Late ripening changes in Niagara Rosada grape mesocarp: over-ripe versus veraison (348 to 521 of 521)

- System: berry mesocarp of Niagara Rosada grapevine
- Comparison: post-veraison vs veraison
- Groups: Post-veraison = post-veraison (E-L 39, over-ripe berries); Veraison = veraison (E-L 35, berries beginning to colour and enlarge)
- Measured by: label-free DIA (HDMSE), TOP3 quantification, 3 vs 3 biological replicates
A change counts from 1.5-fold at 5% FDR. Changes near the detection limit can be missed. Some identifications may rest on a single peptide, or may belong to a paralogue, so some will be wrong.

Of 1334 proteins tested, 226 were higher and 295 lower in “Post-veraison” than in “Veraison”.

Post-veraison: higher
Gene	Protein id	Name	Factor	Replicates agreeing
VIT_19s0015g01190	A5AI12	UBC core domain-containing protein	1.7-fold	3/3
VIT_07s0005g02010	D7U2N2	Nitrogen regulatory protein P-II-like	1.7-fold	3/3
VIT_03s0063g01210	D7TPQ5	Fe2OG dioxygenase domain-containing protein	1.7-fold	3/3
VIT_13s0019g03860	A5AY42	ATP synthase subunit d, mitochondrial	1.7-fold	3/3
VIT_09s0002g02400	F6HY30	PRA1 family protein	1.7-fold	3/3
VIT_05s0020g04080	F6HDT7	Acireductone dioxygenase 2	1.7-fold	3/3
VIT_18s0122g01320	D7UD99	Catalase	1.7-fold	3/3
VIT_18s0001g03080	F6H0S4	LysM domain-containing protein	1.7-fold	3/3
VIT_15s0048g01750	F6I327	FAS1 domain-containing protein	1.7-fold	3/3
VIT_01s0010g02460	F6HG44	Glyceraldehyde-3-phosphate dehydrogenase	1.7-fold	3/3
VIT_06s0009g02410	F6HAD6	EF1_GNE domain-containing protein	1.7-fold	3/3
VIT_05s0094g00280	F6HAW3	chitinase	1.7-fold	3/3
VIT_06s0061g01600	D7SN28	60S acidic ribosomal protein P2B	1.7-fold	3/3
VIT_19s0085g00730	F6H9U4	Prohibitin	1.7-fold	3/3
VIT_07s0005g01330	D7U2H1	small monomeric GTPase	1.7-fold	3/3
VIT_09s0002g08480	D7TZC8	PKS_ER domain-containing protein	1.7-fold	3/3
VIT_11s0037g00180	F6HYJ1	CYTOSOL_AP domain-containing protein	1.7-fold	3/3
VIT_13s0019g01090	D7TLU7	Triosephosphate isomerase, cytosolic	1.7-fold	3/3
VIT_06s0009g02230	A5ANX3	Cysteine proteinase inhibitor	1.7-fold	3/3
VIT_14s0068g01210	D7SVI7	Zerumbone synthase	1.7-fold	3/3
VIT_18s0001g14860	F6GZT1	SKP1-like protein	1.6-fold	3/3
VIT_14s0066g00960	A5B8K3	Glutaredoxin domain-containing protein	1.6-fold	3/3
VIT_13s0067g00180	D7T4T3	Lactamase_B domain-containing protein	1.6-fold	3/3
VIT_17s0000g05820	D7SIE6	UBC core domain-containing protein	1.6-fold	3/3
VIT_01s0011g06130	D7T8H7	Endoplasmic reticulum transmembrane protein	1.6-fold	3/3
VIT_06s0004g06880	F6GUQ0	RanBD1 domain-containing protein	1.6-fold	3/3
VIT_12s0028g03380	F6H5F0	ADP/ATP translocase	1.6-fold	3/3
VIT_08s0007g07000	F6HLF6	Dirigent protein	1.6-fold	3/3
VIT_02s0033g01330	D7U3Z9	ACB domain-containing protein	1.6-fold	3/3
VIT_18s0001g09990	F6GZY7	Uncharacterized protein	1.6-fold	3/3
VIT_19s0015g01400	D7UAQ7	DNA damage-inducible protein 1	1.6-fold	3/3
VIT_04s0008g01550	F6H3Q6	SHSP domain-containing protein	1.6-fold	3/3
VIT_03s0063g00830	F6HQD8	Abhydrolase_3 domain-containing protein	1.6-fold	3/3
VIT_10s0042g00070	A5BSR0	Proteasome subunit alpha type	1.6-fold	3/3
VIT_07s0005g03790	A5BF93	Succinate--CoA ligase	1.6-fold	3/3
VIT_08s0056g00620	F6HMT9	V-type proton ATPase subunit E	1.6-fold	3/3
VIT_08s0007g07750	D7TI31	endo-polygalacturonase	1.6-fold	3/3
VIT_03s0038g03220	F6I0V8	LysM domain-containing protein	1.6-fold	3/3
VIT_10s0003g03870	D7TKA5	Ornithine aminotransferase	1.6-fold	3/3
VIT_13s0019g00550	F6HN87	ADF-H domain-containing protein	1.6-fold	3/3
VIT_17s0000g01540	D7SGX1	EF1_GNE domain-containing protein	1.6-fold	3/3
VIT_00s0404g00080	A5BEL8	Vacuolar protein sorting-associated protein 28 homolog	1.6-fold	3/3
VIT_07s0005g04240	D7U363	Mitochondrial import receptor subunit TOM9-2	1.6-fold	3/3
VIT_15s0046g03670	D7UC26	Malic enzyme	1.6-fold	3/3
VIT_12s0142g00180	F6HNZ3	Peroxisomal and mitochondrial division factor 2	1.6-fold	3/3
VIT_14s0030g02170	A5ALV6	EF-hand domain-containing protein	1.6-fold	3/3
VIT_16s0098g01230	E0CV99	Cytochrome b5 heme-binding domain-containing protein	1.5-fold	3/3
VIT_05s0020g02850	D7T6T0	Glutaredoxin-dependent peroxiredoxin	1.5-fold	3/3
VIT_13s0064g01450	D7T2W1	DUF953 domain-containing protein	1.5-fold	3/3
VIT_06s0004g03390	F6GTX6	Tetraspanin-3	1.5-fold	3/3
VIT_08s0007g07560	A5BTD4	Glucan endo-1,3-beta-D-glucosidase	1.5-fold	3/3
VIT_18s0001g11270	F6H1E8	SERPIN domain-containing protein	1.5-fold	3/3
VIT_14s0066g01320	D7TWQ4	Formate dehydrogenase, mitochondrial	1.5-fold	3/3
VIT_08s0007g02580	D7TH48	UBC core domain-containing protein	1.5-fold	3/3
VIT_07s0005g06290	A5ATD8	Cytochrome b5 heme-binding domain-containing protein	1.5-fold	3/3
VIT_19s0177g00360	A5AU19	Trafficking protein particle complex subunit	1.5-fold	3/3
VIT_00s0415g00030	F6HCT7	Heat shock 70 kDa protein, mitochondrial	1.5-fold	3/3
VIT_01s0011g05230	A5BXZ0	C2 domain-containing protein	1.5-fold	3/3
VIT_14s0006g01660	D7TSS8	Pyridoxal kinase	1.5-fold	3/3
VIT_18s0001g15090	F6GZU4	Ras-related protein RABC1	1.5-fold	3/3
VIT_14s0108g01650	F6H5N5	mitochondrial processing peptidase	1.5-fold	3/3
VIT_11s0037g00080	F6HYI6	40S ribosomal protein S12	1.5-fold	3/3
VIT_10s0597g00030	F6HRW7	Thioredoxin domain-containing protein	1.5-fold	3/3

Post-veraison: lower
Gene	Accession	Description	Factor	Replicates agreeing
VIT_09s0002g00610	F6HXP6	40S ribosomal protein SA	1.8-fold	3/3
VIT_03s0038g04490	F6I0M3	diaminopimelate decarboxylase	1.8-fold	2/2
VIT_12s0121g00230	F6I6R4	Fn3_like domain-containing protein	1.8-fold	3/3
VIT_01s0011g01900	F6HFS2	GST C-terminal domain-containing protein	1.8-fold	3/3
VIT_14s0006g02720	Q539E7	Plastid hexose transporter	1.8-fold	3/3
VIT_12s0059g00220	D7TE47	AB hydrolase-1 domain-containing protein	1.8-fold	3/3
VIT_02s0025g03280	D7TVX5	Puromycin-sensitive aminopeptidase	1.8-fold	3/3
VIT_18s0001g10040	A5B6Y0	Leucine-rich repeat-containing N-terminal plant-type domain-containing protein	1.8-fold	3/3
VIT_14s0030g02020	D7TUK1	Aldo_ket_red domain-containing protein	1.8-fold	3/3
VIT_02s0025g00310	F6HUN1	S10_plectin domain-containing protein	1.8-fold	3/3
VIT_03s0063g00810	F6HQD6	Abhydrolase_3 domain-containing protein	1.8-fold	3/3
VIT_18s0001g02510	E0CR49	Protein disulfide-isomerase	1.8-fold	3/3
VIT_00s0615g00010	A5CA75	PKS_ER domain-containing protein	1.8-fold	3/3
VIT_02s0087g00770	D7TFC0	ABC transporter E family member 2	1.8-fold	3/3
VIT_05s0094g00930	F6HAX8	HotDog ACOT-type domain-containing protein	1.8-fold	3/3
VIT_14s0060g02260	D7U9U7	AAA domain-containing protein	1.8-fold	3/3
VIT_14s0030g01810	F6HTT2	40S ribosomal protein S3a	1.8-fold	3/3
VIT_05s0020g02480	D7T6P4	Glutamine synthetase	1.8-fold	3/3
VIT_08s0040g02330	A5C4C2	Elongation factor 1-alpha	1.8-fold	3/3
VIT_06s0004g05180	D7SKB2	ATPase_AAA_core domain-containing protein	1.8-fold	3/3
VIT_09s0002g02560	A5C7R4	Ribosomal_L28e domain-containing protein	1.8-fold	3/3
VIT_13s0067g00550	F6HCE0	Clathrin light chain	1.8-fold	3/3
VIT_04s0044g01410	F6I0D9	Photosystem I reaction center subunit N, chloroplastic	1.8-fold	3/3
VIT_12s0035g01160	F6HK37	Leucine--tRNA ligase	1.7-fold	3/3
VIT_07s0031g03220	F6H4J1	Patellin-3	1.7-fold	3/3
VIT_03s0038g03570	D7U4U5	L-ascorbate oxidase-like	1.7-fold	3/3
VIT_04s0008g00640	D7STK8	ENTH domain-containing protein	1.7-fold	3/3
VIT_05s0029g00330	A5C5K3	Adenosylhomocysteinase	1.7-fold	3/3
VIT_01s0011g02180	F6HF46	RRM domain-containing protein	1.7-fold	3/3
VIT_15s0021g01660	D7SLX8	Plasma membrane ATPase	1.7-fold	3/3
VIT_15s0045g01310	D7U5T7	UMP-CMP kinase	1.7-fold	3/3
VIT_14s0060g02410	D7U9T2	ACB domain-containing protein	1.7-fold	2/2
VIT_14s0068g01030	F6H425	Cytochrome b-c1 complex subunit Rieske, mitochondrial	1.7-fold	3/3
VIT_04s0008g06880	A5BA14	ER membrane protein complex subunit 4	1.7-fold	3/3
VIT_09s0002g04680	F6HYG1	Heat shock 70 kDa protein 14	1.7-fold	3/3
VIT_02s0025g04050	F6HUF2	UBX domain-containing protein	1.7-fold	3/3
VIT_06s0004g03890	A5B4J3	Histone H4	1.7-fold	3/3
VIT_06s0004g00240	D7SLM9	RuBisCO large subunit-binding protein subunit beta, chloroplastic	1.7-fold	3/3
VIT_15s0046g00360	A5AKV9	Peptidase A1 domain-containing protein	1.7-fold	3/3
VIT_13s0064g01390	F6HB97	Ribosomal_L6e_N domain-containing protein	1.7-fold	3/3
grip28	Q9M4H8	Putative pectin methylesterase inhibitor	1.7-fold	3/3
METK2	A7NVX9	S-adenosylmethionine synthase 2	1.7-fold	3/3
VIT_13s0019g03170	F6HNM6	SHSP domain-containing protein	1.7-fold	3/3
VIT_11s0016g02050	D7TB63	Nucleosome assembly protein 12	1.7-fold	2/2
VIT_05s0124g00400	F6I3S6	Pyruvate carboxyltransferase domain-containing protein	1.7-fold	3/3
VIT_05s0094g00780	D7T2G6	Cysteine synthase	1.7-fold	3/3
VIT_10s0003g00990	D7TJI9	Pyruvate decarboxylase	1.7-fold	3/3
VIT_14s0060g00360	F6I4H9	Aminotran_5 domain-containing protein	1.7-fold	3/3
VIT_03s0088g01040	F6HBK5	Aminotran_1_2 domain-containing protein	1.7-fold	3/3
VIT_08s0007g03610	D7TJ46	Pyr_redox_2 domain-containing protein	1.7-fold	3/3
VIT_14s0006g02830	F6HSS0	40S ribosomal protein S7	1.7-fold	3/3
gdhA	Q9FES0	Glutamate dehydrogenase	1.7-fold	3/3
VIT_17s0000g06450	F6GT65	Ribulose-phosphate 3-epimerase	1.7-fold	3/3
VIT_12s0057g01080	F6HHQ2	Nitrile-specifier protein 5	1.7-fold	2/2
VIT_11s0065g00360	F6H9P9	Biotin carboxylase	1.7-fold	3/3
VIT_18s0001g13090	A5AEB9	AAA domain-containing protein	1.7-fold	3/3
VIT_08s0040g02490	D7TQG2	Ras-related protein RABE1c	1.7-fold	3/3
VIT_13s0067g00270	F6HC03	60S acidic ribosomal protein P0	1.7-fold	3/3
VIT_06s0004g05150	F6GUY8	Omp85 domain-containing protein	1.7-fold	3/3
VIT_03s0063g00070	F6HQ88	Polyadenylate-binding protein	1.7-fold	3/3
VIT_11s0016g02170	F6HGW0	CAF1C_H4-bd domain-containing protein	1.6-fold	2/2
VIT_19s0027g00200	A5AWT3	Photosystem II 10 kDa polypeptide, chloroplastic	1.6-fold	3/3
VIT_13s0156g00070	F6HPS1	RNA helicase	1.6-fold	3/3
VIT_06s0004g06860	D7SJV3	Clathrin heavy chain	1.6-fold	3/3
VIT_14s0108g01560	D7SXJ4	Alpha-1,4 glucan phosphorylase	1.6-fold	3/3
VIT_14s0083g01100	F6GVV2	UDP-arabinopyranose mutase	1.6-fold	3/3
VIT_03s0038g02090	F6I115	PLCXc domain-containing protein	1.6-fold	3/3
VIT_00s1995g00010	F6HX00	Phosphoenolpyruvate carboxykinase (ATP)	1.6-fold	3/3
VIT_19s0027g00760	F6H4T7	Tr-type G domain-containing protein	1.6-fold	3/3
VIT_13s0158g00080	F6HHW8	Carboxypeptidase	1.6-fold	3/3
VIT_03s0038g04350	D7U4M5	AAA domain-containing protein	1.6-fold	3/3
VIT_14s0066g02370	D7TWZ4	E2F/DP family winged-helix DNA-binding domain-containing protein	1.6-fold	3/3
VIT_13s0158g00140	F6HHX2	Sec16_C domain-containing protein	1.6-fold	3/3
VIT_10s0003g04990	D7TKK2	Protein kinase domain-containing protein	1.6-fold	3/3
VIT_17s0000g00920	F6I1W0	Glutamate decarboxylase	1.6-fold	3/3
VIT_04s0023g01300	D7SPI5	Xaa-Pro aminopeptidase	1.6-fold	3/3
VIT_07s0031g01230	D7SW25	Ribosomal_L7Ae domain-containing protein	1.6-fold	3/3
VIT_11s0052g00290	F6GXJ2	60S ribosomal protein L7-4	1.6-fold	3/3
VIT_06s0009g02790	D7T187	Amidohydro-rel domain-containing protein	1.6-fold	3/3
VIT_08s0007g05710	F6HLP5	FAD-binding PCMH-type domain-containing protein	1.6-fold	3/3
VIT_00s0231g00070	F6HRH7	Cytochrome b561 and DOMON domain-containing protein	1.6-fold	3/3
VIT_03s0038g04420	D7U4L8	J domain-containing protein	1.6-fold	3/3
VIT_12s0035g01900	F6HJZ5	Pectinesterase	1.6-fold	3/3
VIT_11s0052g01030	D7SQ96	Mitochondrial outer membrane protein porin 6	1.6-fold	3/3
VIT_07s0005g01390	D7U2H8	Calreticulin	1.6-fold	3/3
VIT_07s0129g00290	D7TT84	Formamidase	1.6-fold	3/3
VIT_16s0098g00830	E0CVD7	NAC-A/B domain-containing protein	1.6-fold	3/3
VIT_06s0061g00670	D7SNB1	Short-chain dehydrogenase/reductase	1.6-fold	3/3
VIT_04s0023g02050	D7SPB2	Inorganic diphosphatase	1.6-fold	3/3
VIT_04s0008g02320	A5AHP0	Coatomer subunit beta	1.6-fold	3/3
VIT_05s0051g00720	D7TS82	acetyl-CoA C-acyltransferase	1.6-fold	3/3
VIT_04s0023g02280	D7SP90	Salicylate carboxymethyltransferase	1.6-fold	3/3
VIT_05s0020g00720	D7T684	Protein kinase domain-containing protein	1.5-fold	3/3
VIT_19s0090g00460	D7T7Y3	aconitate hydratase	1.5-fold	3/3
VIT_06s0004g04200	D7SKK6	Ras-related protein RABE1c	1.5-fold	3/3
VIT_12s0035g01740	D7TGM4	Dynamin GTPase	1.5-fold	3/3
VIT_14s0108g01140	F6H5V7	GOLD domain-containing protein	1.5-fold	3/3
VIT_02s0025g02430	F6HU67	HpcH_HpaI domain-containing protein	1.5-fold	3/3
VIT_13s0067g02930	A5BMT9	Expansin	1.5-fold	3/3
VIT_05s0124g00390	F6I3S5	Pyruvate carboxyltransferase domain-containing protein	1.5-fold	3/3
VIT_08s0007g03390	A5AR17	Cell division protein FtsZ-like 2-1, chloroplastic	1.5-fold	3/3
VIT_18s0072g00340	F6GY49	60S ribosomal protein L3	1.5-fold	3/3
VIT_08s0040g00010	F6HQU2	Protein kinase domain-containing protein	1.5-fold	3/3
VIT_12s0035g00310	F6HK75	Protein kinase domain-containing protein	1.5-fold	3/3
VIT_05s0020g02240	D7T6M3	At4g15545-like C-terminal domain-containing protein	1.5-fold	3/3
VIT_06s0004g04470	F6GV26	Heat shock cognate 70 kDa protein	1.5-fold	3/3
VIT_18s0001g06060	F6H0R6	Glycosyltransferase N-terminal domain-containing protein	1.5-fold	3/3
VIT_18s0001g09460	E0CP56	Snakin-1	1.5-fold	3/3
VIT_08s0007g04750	D7TIU0	Ras-related protein RABE1c	1.5-fold	3/3
VIT_09s0002g02150	D7U001	CAF1C_H4-bd domain-containing protein	1.5-fold	3/3
VIT_07s0005g00730	F6HZ64	Pectinesterase	1.5-fold	3/3